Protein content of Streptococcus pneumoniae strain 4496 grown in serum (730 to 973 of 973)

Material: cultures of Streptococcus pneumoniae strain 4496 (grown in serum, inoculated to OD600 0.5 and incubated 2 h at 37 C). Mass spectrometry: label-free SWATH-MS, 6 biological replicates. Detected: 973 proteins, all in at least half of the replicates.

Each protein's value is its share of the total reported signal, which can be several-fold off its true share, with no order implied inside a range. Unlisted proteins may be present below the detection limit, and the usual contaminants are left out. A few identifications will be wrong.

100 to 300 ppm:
Putative agmatine deiminase (aguA); Tryptophan synthase alpha chain (trpA); helicase (WP_000038629.1); NAD(P)/FAD-dependent oxidoreductase (WP_000081003.1); polyketide cyclase (WP_000082874.1); lactoylglutathione lyase (WP_000157154.1); carbamoyl-phosphate synthase small subunit (WP_000166701.1); type I restriction endonuclease subunit S (WP_000187242.1); O-methyltransferase (WP_000230399.1); hypothetical protein (WP_000268685.1); peptidoglycan bridge formation alanyltransferase MurM (WP_000286563.1); glutamate racemase (WP_000370377.1); RluA family pseudouridine synthase (WP_000403213.1); glycoside hydrolase family 32 protein (WP_000455302.1); GNAT family N-acetyltransferase (WP_000455536.1); XRE family transcriptional regulator (WP_000495824.1); L-serine ammonia-lyase, iron-sulfur-dependent, subunit alpha (WP_000500040.1); energy-coupling factor transporter ATPase (WP_000510408.1); pyridoxal phosphate-dependent aminotransferase (WP_000521365.1); ABC transporter ATP-binding protein (WP_000571420.1); WP_000573197.1; UDP-N-acetylmuramoyl-L-alanyl-D-glutamate--L-lysine ligase (WP_000590295.1); ABC transporter ATP-binding protein (WP_000656547.1); aminotransferase class I/II-fold pyridoxal phosphate-dependent enzyme (WP_000661011.1); prephenate dehydratase (WP_000686405.1); pyridoxal 5'-phosphate synthase glutaminase subunit PdxT (WP_000689945.1); response regulator transcription factor (WP_000698443.1); polyprenyl synthetase family protein (WP_000743809.1); bifunctional hydroxymethylpyrimidine kinase/phosphomethylpyrimidine kinase (WP_000794768.1); YlxR family protein (WP_000857562.1).
multidrug efflux ABC transporter subunit PatB (WP_000859864.1); Mur ligase family protein (WP_001050241.1); rod shape-determining protein MreC (WP_001078985.1); 4-oxalocrotonate tautomerase (WP_001117401.1); restriction endonuclease (WP_001174227.1); FtsX-like permease family protein (WP_001180421.1); 16S rRNA (uracil(1498)-N(3))-methyltransferase (WP_001188227.1); CtsR family transcriptional regulator (WP_001211273.1); XRE family transcriptional regulator (WP_001268157.1); MBL fold metallo-hydrolase (WP_001289496.1); DNA-directed RNA polymerase subunit delta (WP_001808720.1); carbonic anhydrase (WP_001843998.1); polysaccharide deacetylase (WP_001844203.1); MurR/RpiR family transcriptional regulator (WP_016398632.1); N-acetylmuramoyl-L-alanine amidase family protein (WP_050210508.1); DNA translocase FtsK (WP_078137382.1); LD-carboxypeptidase (WP_127820702.1); transcriptional regulator (WP_127820703.1); pneumococcal histidine triad protein PhtD (WP_127820769.1); exodeoxyribonuclease VII large subunit (WP_127820790.1); phosphorylcholine transferase LicD (WP_127820809.1).

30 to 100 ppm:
Transcriptional regulator AdcR (adcR); Pantothenate kinase (coaA); Cell division protein FtsL (ftsL); TetR/AcrR family transcriptional regulator (WP_000004139.1); thiamine diphosphokinase (WP_000006129.1); DNA topoisomerase IV subunit B (WP_000037275.1); 30S ribosomal protein S21 (WP_000048055.1); cell division protein SepF (WP_000053388.1).
thymidine kinase (WP_000068146.1); DUF1129 domain-containing protein (WP_000078022.1); sortase (WP_000078846.1); hypothetical protein (WP_000115730.1); UDP-N-acetylenolpyruvoylglucosamine reductase (WP_000116169.1); DUF1912 family protein (WP_000119708.1); PTS beta-glucoside transporter subunit EIIBCA (WP_000120569.1); HD domain-containing protein (WP_000121662.1).
ABC transporter ATP-binding protein (WP_000125412.1); DUF1694 domain-containing protein (WP_000131079.1); hypothetical protein (WP_000134770.1); heavy metal translocating P-type ATPase (WP_000136298.1); ribonuclease HIII (WP_000146855.1); cysteine hydrolase (WP_000158725.1); transcription repressor NadR (WP_000159178.1); Cof-type HAD-IIB family hydrolase (WP_000162362.1).
response regulator transcription factor (WP_000166475.1); 3-oxoacyl-ACP reductase (WP_000167112.1); GTP pyrophosphokinase family protein (WP_000171676.1); transcription antitermination factor NusB (WP_000203654.1); peptide cleavage/export ABC transporter BlpA (WP_000205170.1); dihydroorotate dehydrogenase (WP_000210706.1); LacI family transcriptional regulator (WP_000230201.1); cytidine deaminase (WP_000246083.1).
arylsulfatase (WP_000250870.1); DUF3013 family protein (WP_000257085.1); glutaredoxin-like protein NrdH (WP_000259249.1); Holliday junction branch migration protein RuvA (WP_000271493.1); DNA polymerase III subunit gamma/tau (WP_000283791.1); esterase family protein (WP_000290023.1); ABC transporter ATP-binding protein (WP_000323365.1); F0F1 ATP synthase subunit delta (WP_000359036.1).
YneF family protein (WP_000364990.1); tRNA1(Val) (adenine(37)-N6)-methyltransferase (WP_000390784.1); NUDIX hydrolase (WP_000393812.1); fructose-6-phosphate aldolase (WP_000395437.1); YigZ family protein (WP_000395740.1); N-acetyltransferase (WP_000405832.1); SAM-dependent methyltransferase TehB (WP_000413758.1); GNAT family N-acetyltransferase (WP_000423426.1).
membrane protein (WP_000429499.1); AI-2E family transporter (WP_000435455.1); anthranilate synthase component I (WP_000439604.1); N-acetyltransferase (WP_000443745.1); inositol monophosphatase family protein (WP_000444040.1); hypothetical protein (WP_000464460.1); preprotein translocase subunit SecY (WP_000465397.1); M20/M25/M40 family metallo-hydrolase (WP_000465974.1).
ABC transporter permease (WP_000489353.1); DUF4649 family protein (WP_000570244.1); DeoR/GlpR transcriptional regulator (WP_000588555.1); aminodeoxychorismate/anthranilate synthase component II (WP_000601920.1); transketolase (WP_000603790.1); 50S ribosomal protein L14 (WP_000616545.1); Spx/MgsR family RNA polymerase-binding regulatory protein (WP_000631260.1); DUF1447 family protein (WP_000639589.1).
MarR family transcriptional regulator (WP_000655202.1); ribonuclease M5 (WP_000660013.1); phosphate-binding protein (WP_000669493.1); CYTH domain-containing protein (WP_000681293.1); ABC transporter ATP-binding protein (WP_000681691.1); 5'-methylthioadenosine/adenosylhomocysteine nucleosidase (WP_000689786.1); tetracycline resistance ribosomal protection protein Tet(M) (WP_000691729.1); homoserine kinase (WP_000692438.1).
dUTP diphosphatase (WP_000701992.1); hydroxymethylglutaryl-CoA reductase, degradative (WP_000704388.1); ferrochelatase (WP_000709226.1); diacylglycerol kinase family lipid kinase (WP_000710109.1); amino acid ABC transporter substrate-binding protein (WP_000714629.1); DHH family phosphoesterase (WP_000715111.1); phosphoribulokinase (WP_000725993.1); bacteriocin-associated integral membrane family protein (WP_000732390.1).
ribonuclease P protein component (WP_000739246.1); ABC transporter ATP-binding protein (WP_000742913.1); gamma-glutamyl-gamma-aminobutyrate hydrolase family protein (WP_000743330.1); DegV family protein (WP_000762065.1); ATP-dependent nuclease subunit B (WP_000772338.1); DUF177 domain-containing protein (WP_000773235.1); LacI family transcriptional regulator (WP_000789949.1); DNA helicase (WP_000802394.1).
DNA polymerase III subunit delta' (WP_000806708.1); hypothetical protein (WP_000808219.1); membrane protein (WP_000808443.1); PTS sugar transporter subunit IIB (WP_000809625.1); ABC transporter ATP-binding protein (WP_000811482.1); magnesium transporter CorA family protein (WP_000815629.1); PEP phosphonomutase (WP_000825669.1); HAMP domain-containing histidine kinase (WP_000831375.1).
membrane protein insertase YidC (WP_000835941.1); L-serine ammonia-lyase, iron-sulfur-dependent, subunit beta (WP_000838912.1); serine hydrolase (WP_000872206.1); Nif3-like dinuclear metal center hexameric protein (WP_000881171.1); A/G-specific adenine glycosylase (WP_000886147.1); XRE family transcriptional regulator (WP_000904849.1); hypothetical protein (WP_000910909.1); glycosyltransferase (WP_000953200.1).
transketolase family protein (WP_000986377.1); TIGR00159 family protein (WP_001011058.1); hypothetical protein (WP_001040906.1); TlyA family RNA methyltransferase (WP_001041079.1); UPF0223 family protein (WP_001041974.1); ATP-dependent DNA helicase RecG (WP_001048751.1); RNA methyltransferase (WP_001050309.1); alkylphosphonate utilization protein (WP_001061586.1).
sugar-binding transcriptional regulator (WP_001070840.1); acyltransferase (WP_001079795.1); DNA-formamidopyrimidine glycosylase (WP_001114574.1); prephenate dehydrogenase (WP_001140486.1); shikimate kinase (WP_001151380.1); ribosome small subunit-dependent GTPase A (WP_001161968.1); Rrf2 family transcriptional regulator (WP_001166786.1); oxygen-independent coproporphyrinogen III oxidase (WP_001170079.1).
acylphosphatase (WP_001174613.1); ABC transporter ATP-binding protein (WP_001180151.1); uridine kinase (WP_001181378.1); ABC transporter ATP-binding protein (WP_001186003.1); glycosyltransferase family 4 protein (WP_001219427.1); acetyltransferase (WP_001220841.1); LysR family transcriptional regulator (WP_001222592.1); arginine repressor (WP_001231472.1).
ABC transporter permease (WP_001245355.1); acetolactate synthase small subunit (WP_001253803.1); tRNA (guanosine(46)-N7)-methyltransferase TrmB (WP_001266078.1); aldo/keto reductase family oxidoreductase (WP_001269465.1); 30S ribosomal protein S20 (WP_001274000.1); glutamyl-tRNA synthetase (WP_001277925.1); N-acetylneuraminate lyase (WP_001281505.1); bifunctional diaminohydroxyphosphoribosylaminopyrimidine deaminase/5-amino-6-(5-phosphoribosylamino)uracil reductase RibD (WP_001284090.1).
glycosyltransferase (WP_001823585.1); YqeG family HAD IIIA-type phosphatase (WP_001844147.1); LacI family DNA-binding transcriptional regulator (WP_001844476.1); DEAD/DEAH box helicase (WP_001844842.1); CCA tRNA nucleotidyltransferase (WP_001844992.1); PadR family transcriptional regulator (WP_010976470.1); ROK family protein (WP_016398633.1); two-component sensor histidine kinase (WP_050210519.1).
ABC transporter permease (WP_078065421.1); 16S rRNA (cytosine(967)-C(5))-methyltransferase RsmB (WP_078133650.1); endo-beta-N-acetylglucosaminidase (WP_078149893.1); glycoside hydrolase family 1 protein (WP_078374056.1); transcription-repair coupling factor (WP_127820681.1); tRNA (adenosine(37)-N6)-threonylcarbamoyltransferase complex transferase subunit TsaD (WP_127820700.1); diphosphomevalonate decarboxylase (WP_127820723.1); GNAT family N-acetyltransferase (WP_127820740.1).
DUF969 domain-containing protein (WP_127820755.1); 16S rRNA (cytidine(1402)-2'-O)-methyltransferase (WP_127820763.1); pneumococcal histidine triad protein PhtE (WP_127820770.1); tRNA pseudouridine(55) synthase TruB (WP_127820791.1); McrB family protein (WP_127820794.1); phosphorylcholine transferase LicD (WP_127820799.1); cyclically-permuted mutarotase family protein (WP_127820805.1); ABC transporter ATP-binding protein (WP_127820808.1).
acetolactate decarboxylase (WP_127820811.1); 23S rRNA methyltransferase (WP_127820813.1); YvcK family protein (WP_127820821.1); LacI family transcriptional regulator (WP_127820836.1); extracellular solute-binding protein (WP_127820847.1); bacteriocin-associated integral membrane family protein (WP_127820852.1); response regulator transcription factor (WP_127820853.1); low molecular weight phosphotyrosine protein phosphatase (WP_127820859.1).
sensor histidine kinase (WP_127820882.1).

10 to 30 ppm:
indole-3-glycerol phosphate synthase TrpC (WP_000076553.1); amino acid ABC transporter permease (WP_000120830.1); RNA methyltransferase (WP_000152678.1); U32 family peptidase (WP_000169076.1); hypothetical protein (WP_000230151.1); single-stranded-DNA-specific exonuclease RecJ (WP_000382308.1); HlyC/CorC family transporter (WP_000390039.1); riboflavin synthase (WP_000493842.1); tyrosine-protein phosphatase CpsB (WP_000565348.1); CvpA family protein (WP_000622953.1); anthranilate phosphoribosyltransferase (WP_000658684.1); peroxide stress protein YaaA (WP_000697772.1); response regulator transcription factor (WP_000697960.1); DUF402 domain-containing protein (WP_000775321.1); pyroglutamyl-peptidase I (WP_000866916.1); amino acid ABC transporter permease (WP_001011635.1); YggS family pyridoxal phosphate-dependent enzyme (WP_001101084.1); alpha-amylase (WP_001181046.1); response regulator transcription factor (WP_050139462.1); pyrroline-5-carboxylate reductase (WP_127820762.1); PLP-dependent aminotransferase family protein (WP_127820812.1); membrane protein insertase YidC (WP_127820860.1); 5-formyltetrahydrofolate cyclo-ligase (WP_127820868.1).

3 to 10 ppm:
peptide-methionine (R)-S-oxide reductase (WP_000998307.1).